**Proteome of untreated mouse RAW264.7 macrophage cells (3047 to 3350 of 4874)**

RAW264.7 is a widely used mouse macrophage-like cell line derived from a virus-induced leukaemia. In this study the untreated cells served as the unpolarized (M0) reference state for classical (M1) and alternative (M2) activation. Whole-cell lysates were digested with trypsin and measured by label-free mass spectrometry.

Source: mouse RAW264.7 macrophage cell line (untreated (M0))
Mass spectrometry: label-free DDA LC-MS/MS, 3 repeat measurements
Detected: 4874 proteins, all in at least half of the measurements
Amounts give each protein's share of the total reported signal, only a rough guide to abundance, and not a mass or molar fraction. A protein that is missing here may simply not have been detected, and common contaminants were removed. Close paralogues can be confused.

Ferric-chelate reductase 1 (FRRS1): 15 ppm; CWF19-like protein 1 (Cwf19l1): 15 ppm; NudC domain-containing protein 3 (Nudcd3): 15 ppm; Protein FAM114A2 (Fam114a2): 14 ppm; Ribonuclease H2 subunit A (Rnaseh2a): 14 ppm; Sodium/myo-inositol cotransporter (Slc5a3): 14 ppm; Serine/threonine-protein kinase VRK2 (Vrk2): 14 ppm; Girdin (Ccdc88a): 14 ppm; CUE domain-containing protein 2 (Cuedc2): 14 ppm; Interferon-inducible protein AIM2 (Aim2): 14 ppm; Set1/Ash2 histone methyltransferase complex subunit ASH2 (Ash2l): 14 ppm; Rab-like protein 6 (Rabl6): 14 ppm; BRISC and BRCA1-A complex member 1 (Babam1): 14 ppm; Coiled-coil domain-containing protein 9 (Ccdc9): 14 ppm; CDGSH iron-sulfur domain-containing protein 3, mitochondrial (Cisd3): 14 ppm; Gamma-aminobutyric acid receptor-associated protein (Gabarap): 14 ppm; Trafficking protein particle complex subunit 11 (Trappc11): 14 ppm; CTTNBP2 N-terminal-like protein (Cttnbp2nl): 14 ppm; Spindle assembly abnormal protein 6 homolog (Sass6): 14 ppm; Heparan-alpha-glucosaminide N-acetyltransferase (Hgsnat): 14 ppm; Calcium uptake protein 2, mitochondrial (Micu2): 14 ppm; Synaptojanin-1 (Synj1): 14 ppm; Negative elongation factor D (Nelfcd): 14 ppm; Protein transport protein Sec24A (Sec24a): 14 ppm; Zinc finger CCCH domain-containing protein 4 (Zc3h4): 14 ppm; Guanylate-binding protein 2 (Gbp2): 14 ppm; Pyruvate carboxylase, mitochondrial (Pc): 14 ppm.
ATP-dependent RNA helicase DDX51 (Ddx51): 14 ppm; Putative divalent cation/proton antiporter TMEM165 (Tmem165): 14 ppm; Ubiquitin carboxyl-terminal hydrolase 19 (Usp19): 14 ppm; Diphosphoinositol polyphosphate phosphohydrolase 1 (Nudt3): 14 ppm; Carbonic anhydrase 13 (Ca13): 14 ppm; Schlafen family member 5 (Slfn5): 14 ppm; A-kinase anchor protein 10, mitochondrial (Akap10): 14 ppm; BTB/POZ domain-containing protein KCTD12 (Kctd12): 14 ppm; RNA polymerase-associated protein RTF1 homolog (Rtf1): 14 ppm; Aminopeptidase N (Anpep): 14 ppm; Protein tyrosine phosphatase type IVA 2 (Ptp4a2): 14 ppm; DnaJ homolog subfamily C member 21 (Dnajc21): 14 ppm; Carnitine O-palmitoyltransferase 1, liver isoform (Cpt1a): 14 ppm; Mitogen-activated protein kinase kinase kinase 20 (Map3k20): 14 ppm; Large ribosomal subunit protein mL53 (Mrpl53): 14 ppm; TBC1 domain family member 23 (Tbc1d23): 14 ppm; Probable ribosome biogenesis protein RLP24 (Rsl24d1): 14 ppm; Adenosine 3'-phospho 5'-phosphosulfate transporter 1 (Slc35b2): 14 ppm; Tripartite motif-containing protein 14 (Trim14): 14 ppm; Protein Abitram (Abitram): 14 ppm; Phosphatidylinositol 3-kinase catalytic subunit type 3 (Pik3c3): 14 ppm; Lysosomal acid phosphatase (Acp2): 14 ppm; Prenylcysteine oxidase 1-like (Pcyox1l): 14 ppm; Calcium uniporter protein, mitochondrial (Mcu): 14 ppm; EARP and GARP complex-interacting protein 1 (Eipr1): 14 ppm; RAB11-binding protein RELCH (Relch): 14 ppm; Trafficking protein particle complex subunit 9 (Trappc9): 14 ppm.
Integrin alpha-5 (Itga5): 14 ppm, detected in 2 of 3; Anoctamin-6 (Ano6): 14 ppm; Peroxiredoxin-like 2A (Prxl2a): 14 ppm; Large ribosomal subunit protein bL28m (Mrpl28): 14 ppm; Proteasome inhibitor PI31 subunit (Psmf1): 14 ppm; NAD(P)H oxidoreductase RTN4IP1, mitochondrial (Rtn4ip1): 14 ppm; E3 ubiquitin-protein ligase HECTD1 (Hectd1): 14 ppm; Ceramide transfer protein (Cert1): 14 ppm; TBC1 domain family member 9B (Tbc1d9b): 14 ppm; Large ribosomal subunit protein mL38 (Mrpl38): 14 ppm; Phosphatidylinositol 4,5-bisphosphate 3-kinase catalytic subunit gamma isoform (Pik3cg): 14 ppm; Maleylacetoacetate isomerase (Gstz1): 14 ppm; Armadillo repeat-containing protein 10 (Armc10): 14 ppm; NADH-ubiquinone oxidoreductase chain 5 (Mtnd5): 14 ppm; RNA guanine-N7 methyltransferase activating subunit (Ramac): 14 ppm; THO complex subunit 7 homolog (Thoc7): 14 ppm; 5'-deoxynucleotidase HDDC2 (Hddc2): 14 ppm; Diacylglycerol lipase-beta (Daglb): 14 ppm; Neurochondrin (Ncdn): 14 ppm; COMM domain-containing protein 8 (Commd8): 14 ppm; Gem-associated protein 5 (Gemin5): 14 ppm; 3'-5' exoribonuclease HELZ2 (Helz2): 14 ppm; Small ribosomal subunit protein bS16m (Mrps16): 14 ppm; Myocyte-specific enhancer factor 2D (Mef2d): 13 ppm; Beta-centractin (Actr1b): 13 ppm; Protein Hook homolog 3 (Hook3): 13 ppm; Protein NDRG3 (Ndrg3): 13 ppm.
Medium-chain acyl-CoA ligase ACSF2, mitochondrial (Acsf2): 13 ppm; Histidine--tRNA ligase, mitochondrial (Hars2): 13 ppm; DNA-directed RNA polymerase II subunit RPB9 (Polr2i): 13 ppm; Transmembrane protein 126A (Tmem126a): 13 ppm; Nuclear pore membrane glycoprotein 210 (Nup210): 13 ppm; Septin-8 (Septin8): 13 ppm; DnaJ homolog subfamily B member 1 (Dnajb1): 13 ppm; G-protein coupled receptor 84 (Gpr84): 13 ppm; Torsin-1A (Tor1a): 13 ppm; Ras-related protein Rab-7b (Rab7b): 13 ppm; 3-oxoacyl-[acyl-carrier-protein] synthase, mitochondrial (Oxsm): 13 ppm; Zinc finger and BTB domain-containing protein 7A (Zbtb7a): 13 ppm; Lysine-specific demethylase PHF2 (Phf2): 13 ppm; NADH dehydrogenase [ubiquinone] flavoprotein 3, mitochondrial (Ndufv3): 13 ppm; Rab5 GDP/GTP exchange factor (Rabgef1): 13 ppm; Zinc finger E-box-binding homeobox 2 (Zeb2): 13 ppm; Sphingolipid delta(4)-desaturase DES1 (Degs1): 13 ppm; Metastasis-associated protein MTA3 (Mta3): 13 ppm; NKAP-like protein (Nkapl): 13 ppm; GDP-fucose protein O-fucosyltransferase 1 (Pofut1): 13 ppm; TATA box-binding protein-like 1 (Tbpl1): 13 ppm; Disintegrin and metalloproteinase domain-containing protein 10 (Adam10): 13 ppm; Inhibitor of Bruton tyrosine kinase (Ibtk): 13 ppm; Probable arginine--tRNA ligase, mitochondrial (Rars2): 13 ppm; COMM domain-containing protein 6 (Commd6): 13 ppm; Nurim (Nrm): 13 ppm; FAD synthase (Flad1): 13 ppm.
DNA-directed RNA polymerase II subunit RPB7 (Polr2g): 13 ppm; Protein virilizer homolog (Virma): 13 ppm; Acyl-coenzyme A thioesterase 13 (Acot13): 13 ppm; DNA-directed RNA polymerase I subunit RPA49 (Polr1e): 13 ppm; Tubulin-specific chaperone cofactor E-like protein (Tbcel): 13 ppm; tRNA (adenine(58)-N(1))-methyltransferase catalytic subunit TRMT61A (Trmt61a): 13 ppm; Protein NipSnap homolog 2 (Nipsnap2): 13 ppm; Exocyst complex component 1 (Exoc1): 13 ppm; Monocarboxylate transporter 10 (Slc16a10): 13 ppm; Vesicle transport through interaction with t-SNAREs homolog 1B (Vti1b): 13 ppm; Pre-mRNA-processing factor 17 (Cdc40): 13 ppm; Glutathione S-transferase P 1 (Gstp1): 13 ppm; U8 snoRNA-decapping enzyme (Nudt16): 13 ppm; Ubiquitin-conjugating enzyme E2 G2 (Ube2g2): 13 ppm; Sprouty-related, EVH1 domain-containing protein 1 (Spred1): 13 ppm; Origin recognition complex subunit 3 (Orc3): 13 ppm; Stromal interaction molecule 1 (Stim1): 13 ppm; ERO1-like protein beta (Ero1b): 13 ppm; Small ribosomal subunit protein uS10m (Mrps10): 13 ppm; Hydroxymethylglutaryl-CoA synthase, cytoplasmic (Hmgcs1): 13 ppm; Peptidyl-prolyl cis-trans isomerase FKBP11 (Fkbp11): 13 ppm; Calcineurin subunit B type 1 (Ppp3r1): 13 ppm; Friend leukemia integration 1 transcription factor (Fli1): 13 ppm; Sigma non-opioid intracellular receptor 1 (Sigmar1): 13 ppm; TP53-regulated inhibitor of apoptosis 1 (Triap1): 13 ppm; DDRGK domain-containing protein 1 (Ddrgk1): 13 ppm; Ras association domain-containing protein 4 (Rassf4): 13 ppm.
MOB kinase activator 2 (Mob2): 13 ppm; Pleckstrin homology domain-containing family A member 2 (Plekha2): 13 ppm; Selenide, water dikinase 2 (Sephs2): 13 ppm; Autophagy protein 5 (Atg5): 13 ppm; Methanethiol oxidase (Selenbp1): 12 ppm; Very long chain fatty acid elongase 1 (Elovl1): 12 ppm; Nuclear cap-binding protein subunit 3 (Ncbp3): 12 ppm; Platelet-derived growth factor receptor alpha (Pdgfra): 12 ppm; CDKN2AIP N-terminal-like protein (Cdkn2aipnl): 12 ppm; Single-stranded DNA-binding protein, mitochondrial (Ssbp1): 12 ppm; Fatty acid CoA ligase Acsl3 (Acsl3): 12 ppm; Complement C4-B (C4b): 12 ppm; Cytosolic iron-sulfur assembly component 2A (Ciao2a): 12 ppm; pre-mRNA 3' end processing protein WDR33 (Wdr33): 12 ppm; DNA (cytosine-5)-methyltransferase 3A (Dnmt3a): 12 ppm; Phosphatidylinositol 4-kinase alpha (Pi4ka): 12 ppm; Transcription elongation factor SPT4-A (Supt4h1a): 12 ppm; Dolichol-phosphate mannosyltransferase subunit 3 (Dpm3): 12 ppm; Trafficking protein particle complex subunit 5 (Trappc5): 12 ppm; Protein arginine N-methyltransferase 3 (Prmt3): 12 ppm; Kinesin-like protein KIF2C (Kif2c): 12 ppm; Peptidyl-prolyl cis-trans isomerase-like 4 (Ppil4): 12 ppm; FAD-dependent oxidoreductase domain-containing protein 1 (Foxred1): 12 ppm; D-beta-hydroxybutyrate dehydrogenase, mitochondrial (Bdh1): 12 ppm; G1/S-specific cyclin-D1 (Ccnd1): 12 ppm; Ribosomal RNA-processing protein 7 homolog A (Rrp7a): 12 ppm; Reticulocalbin-1 (Rcn1): 12 ppm.
Transformation/transcription domain-associated protein (Trrap): 12 ppm; Protein EVI2B (Evi2b): 12 ppm; Protein bicaudal D homolog 2 (Bicd2): 12 ppm; Ribosome production factor 1 (Rpf1): 12 ppm; E3 ubiquitin-protein ligase BRE1B (Rnf40): 12 ppm; Protein mono-ADP-ribosyltransferase PARP3 (Parp3): 12 ppm; Ran-binding protein 10 (Ranbp10): 12 ppm; Lysozyme C-1 (Lyz1): 12 ppm; CDK-activating kinase assembly factor MAT1 (Mnat1): 12 ppm; Inositol 1,4,5-trisphosphate-gated calcium channel ITPR1 (Itpr1): 12 ppm; Queuine tRNA-ribosyltransferase catalytic subunit 1 (Qtrt1): 12 ppm; Serine incorporator 3 (Serinc3): 12 ppm; Pituitary tumor-transforming gene 1 protein-interacting protein (Pttg1ip): 12 ppm; Cleavage and polyadenylation specificity factor subunit 4 (Cpsf4): 12 ppm; Alpha-ketoglutarate dehydrogenase component 4 (Kgd4): 12 ppm; Protein OS-9 (Os9): 12 ppm; Leucine zipper protein 1 (Luzp1): 12 ppm; Endoplasmic reticulum lectin 1 (Erlec1): 12 ppm; Dual specificity mitogen-activated protein kinase kinase 4 (Map2k4): 12 ppm; StAR-related lipid transfer protein 5 (Stard5): 12 ppm; Cytoplasmic tRNA 2-thiolation protein 2 (Ctu2): 12 ppm; UBX domain-containing protein 6 (Ubxn6): 12 ppm; Small ribosomal subunit protein uS11m (Mrps11): 12 ppm; Myosin-14 (Myh14): 12 ppm; WD repeat-containing protein 81 (Wdr81): 12 ppm; Chromatin assembly factor 1 subunit A (Chaf1a): 12 ppm; Calcium-regulated heat stable protein 1 (Carhsp1): 12 ppm.
Torsin-1B (Tor1b): 12 ppm; Actin nucleation-promoting factor WASL (Wasl): 12 ppm; PCI domain-containing protein 2 (Pcid2): 12 ppm; Oxaloacetate tautomerase FAHD1, mitochondrial (Fahd1): 12 ppm; Protein pelota homolog (Pelo): 12 ppm; WD repeat and FYVE domain-containing protein 2 (Wdfy2): 12 ppm; Fibronectin (Fn1): 12 ppm; AP-3 complex subunit sigma-1 (Ap3s1): 12 ppm; Ras-related protein Rab-3D (Rab3d): 12 ppm; SH2/SH3 adapter protein Nck1 (Nck1): 12 ppm; Chromosome-associated kinesin KIF4 (Kif4): 11 ppm; Plasma membrane calcium-transporting ATPase 4 (Atp2b4): 11 ppm; Lipase maturation factor 2 (Lmf2): 11 ppm; Protein-associating with the carboxyl-terminal domain of ezrin (Scyl3): 11 ppm; Chloride intracellular channel protein 5 (Clic5): 11 ppm; Adhesion G protein-coupled receptor E1 (Adgre1): 11 ppm; G-protein-signaling modulator 3 (Gpsm3): 11 ppm; Transmembrane 9 superfamily member 1 (Tm9sf1): 11 ppm; Protein Aster-B (Gramd1b): 11 ppm; TGF-beta-activated kinase 1 and MAP3K7-binding protein 1 (Tab1): 11 ppm; Pentatricopeptide repeat-containing protein 2, mitochondrial (Ptcd2): 11 ppm; Thiamine-triphosphatase (Thtpa): 11 ppm; Tyrosine-protein phosphatase non-receptor type 18 (Ptpn18): 11 ppm; Beta-mannosidase (Manba): 11 ppm; HIRA-interacting protein 3 (Hirip3): 11 ppm; Mitogen-activated protein kinase kinase kinase kinase 1 (Map4k1): 11 ppm; Cysteine protease ATG4B (Atg4b): 11 ppm.
Probable ATP-dependent RNA helicase DDX52 (Ddx52): 11 ppm; Ethylmalonyl-CoA decarboxylase (Echdc1): 11 ppm; Oxaloacetate tautomerase Fahd2a, mitochondrial (Fahd2a): 11 ppm; Choline-phosphate cytidylyltransferase A (Pcyt1a): 11 ppm; BolA-like protein 3 (Bola3): 11 ppm; Telomerase RNA component interacting RNase (Trir): 11 ppm; 3-keto-steroid reductase/17-beta-hydroxysteroid dehydrogenase 7 (Hsd17b7): 11 ppm; Transcription factor E3 (Tfe3): 11 ppm; Small ribosomal subunit protein uS2m (Mrps2): 11 ppm; Protein mono-ADP-ribosyltransferase PARP4 (Parp4): 11 ppm; BAG family molecular chaperone regulator 3 (Bag3): 11 ppm; Dynactin subunit 3 (Dctn3): 11 ppm; Mitogen-activated protein kinase 9 (Mapk9): 11 ppm; COX assembly mitochondrial protein 2 homolog (Cmc2): 11 ppm; Adrenodoxin, mitochondrial (Fdx1): 11 ppm; Rho guanine nucleotide exchange factor 40 (Arhgef40): 11 ppm; 2-hydroxyacyl-CoA lyase 2 (Ilvbl): 11 ppm; THO complex subunit 3 (Thoc3): 11 ppm; Golgi-associated PDZ and coiled-coil motif-containing protein (Gopc): 11 ppm; RNA-binding protein with multiple splicing (Rbpms): 11 ppm; DNA-directed RNA polymerase I subunit RPA34 (Polr1g): 11 ppm; ADP-ribosyl cyclase/cyclic ADP-ribose hydrolase 2 (Bst1): 11 ppm; LIM domain-containing protein 2 (Limd2): 11 ppm; Sorting nexin-17 (Snx17): 11 ppm; DNA polymerase delta subunit 3 (Pold3): 11 ppm; mRNA decay activator protein ZFP36L2 (Zfp36l2): 11 ppm; CDC42 small effector protein 1 (Cdc42se1): 11 ppm.
Presenilin-associated rhomboid-like protein, mitochondrial (Parl): 11 ppm; Stromal membrane-associated protein 1 (Smap1): 11 ppm; Delta-1-pyrroline-5-carboxylate dehydrogenase, mitochondrial (Aldh4a1): 11 ppm; WD repeat domain phosphoinositide-interacting protein 2 (Wipi2): 11 ppm; 3'-5' RNA helicase YTHDC2 (Ythdc2): 11 ppm; Nucleolar complex protein 4 homolog (Noc4l): 11 ppm; Zinc finger protein 706 (Znf706): 11 ppm; Exportin-4 (Xpo4): 11 ppm; Protein ITPRID2 (Itprid2): 11 ppm; Vitamin K epoxide reductase complex subunit 1-like protein 1 (Vkorc1l1): 11 ppm; Small ribosomal subunit protein bS6m (Mrps6): 11 ppm; Anillin (Anln): 11 ppm; PSME3-interacting protein (Psme3ip1): 11 ppm; rRNA methyltransferase 3, mitochondrial (Mrm3): 11 ppm; L-xylulose reductase (Dcxr): 11 ppm; Syntaxin-binding protein 5 (Stxbp5): 11 ppm; Mortality factor 4-like protein 2 (Morf4l2): 11 ppm; StAR-related lipid transfer protein 3 (Stard3): 11 ppm; Serum response factor-binding protein 1 (Srfbp1): 11 ppm; Myeloid differentiation primary response protein MyD88 (Myd88): 11 ppm; Protein LSM12 (Lsm12): 11 ppm; Armadillo repeat-containing protein 1 (Armc1): 11 ppm; Large ribosomal subunit protein mL63 (Mrpl57): 11 ppm; Rac GTPase-activating protein 1 (Racgap1): 11 ppm; Acyl-CoA-binding domain-containing protein 5 (Acbd5): 10 ppm; Transmembrane protein 11, mitochondrial (Tmem11): 10 ppm; Fibronectin type-III domain-containing protein 3A (Fndc3a): 10 ppm.
Alpha-galactosidase A (Gla): 10 ppm; 5'-nucleotidase domain-containing protein 1 (Nt5dc1): 10 ppm; Phosphatidylserine lipase ABHD16A (Abhd16a): 10 ppm; Dihydroorotate dehydrogenase (quinone), mitochondrial (Dhodh): 10 ppm; Protein C10 (Grcc10): 10 ppm; Interferon-induced protein with tetratricopeptide repeats 3 (Ifit3): 10 ppm; Migration and invasion enhancer 1 (Mien1): 10 ppm; Ubiquitin-related modifier 1 (Urm1): 10 ppm; EH domain-binding protein 1-like protein 1 (Ehbp1l1): 10 ppm; Sodium bicarbonate cotransporter 3 (Slc4a7): 10 ppm; CCR4-NOT transcription complex subunit 7 (Cnot7): 10 ppm; Charged multivesicular body protein 2b (Chmp2b): 10 ppm; Phosphatidylinositol 5-phosphate 4-kinase type-2 gamma (Pip4k2c): 10 ppm; Brefeldin A-inhibited guanine nucleotide-exchange protein 1 (Arfgef1): 10 ppm; E3 ubiquitin-protein ligase RING2 (Rnf2): 10 ppm; 6-pyruvoyl tetrahydrobiopterin synthase (Pts): 10 ppm; Triacylglycerol hydrolase DDHD2 (Ddhd2): 10 ppm; RWD domain-containing protein 4 (Rwdd4): 10 ppm; Dynactin subunit 4 (Dctn4): 10 ppm; Toll-like receptor 13 (Tlr13): 10 ppm; PIH1 domain-containing protein 1 (Pih1d1): 10 ppm; FAD-linked sulfhydryl oxidase ALR (Gfer): 10 ppm; Transmembrane protein 168 (Tmem168): 10 ppm; Dipeptidyl peptidase 9 (Dpp9): 10 ppm; RNA-binding protein 4B (Rbm4b): 10 ppm; D-aminoacyl-tRNA deacylase 2 (Dtd2): 10 ppm; DNA replication complex GINS protein PSF3 (Gins3): 10 ppm.
Casein kinase I isoform delta (Csnk1d): 10 ppm; BCL2/adenovirus E1B 19 kDa protein-interacting protein 2 (Bnip2): 10 ppm; RING-box protein 2 (Rnf7): 10 ppm; Dephospho-CoA kinase domain-containing protein (Dcakd): 10 ppm; RNA-binding protein 34 (Rbm34): 10 ppm; Vesicle transport protein GOT1B (Golt1b): 10 ppm; Probable phospholipid-transporting ATPase IIB (Atp9b): 10 ppm.